## Bacillus subtilis yrbE Uncharacterized oxidoreductase YrbE

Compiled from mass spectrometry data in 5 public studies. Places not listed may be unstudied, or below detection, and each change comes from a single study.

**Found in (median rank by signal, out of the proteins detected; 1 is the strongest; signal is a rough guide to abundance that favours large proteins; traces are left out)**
* cultured cells; #890 of 1800 (3 studies, 300 to 1000)
* pellicle biofilm; #1400 of 2500 (1 study)

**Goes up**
* 60 min at 54 °C vs before heat shock, wild type — Bacillus subtilis cultures grown in LB medium at 37 °C — 3-fold (n=3)
* transition phase vs late exponential phase, wild type — Bacillus subtilis 168 cells grown in LB — 3.4-fold (n=4)

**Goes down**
* 3% ethanol (60 min) vs untreated, in rsbRA/rsbS stop-codon strain — Bacillus subtilis PY79 cells with stop codons in rsbRA and rsbS and deletion of other stressosome components — 1.5-fold (n=3)
* ymcA deletion vs (p)ppGpp0 parent, late exponential phase — Bacillus subtilis 168 cells grown in LB — 2.5-fold (n=4)